# Myosin, heavy chain 14, non-muscle (myh14), Danio rerio [A0A8M2B482]

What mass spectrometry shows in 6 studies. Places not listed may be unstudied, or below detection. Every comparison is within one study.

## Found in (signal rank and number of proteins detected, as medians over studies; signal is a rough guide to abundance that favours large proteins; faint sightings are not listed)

* PAC2 cells: rank 390 of 6400 (1 study)
* atrium: rank 460 of 5300 (1 study)
* ventricle: rank 760 of 5000 (1 study)
* embryo: rank 1400 of 7700 (1 study)
* larva: rank 2400 of 6000 (1 study)
* sperm: rank 2300 of 4700 (1 study)
* larval trunk: rank 3900 of 5700 (1 study)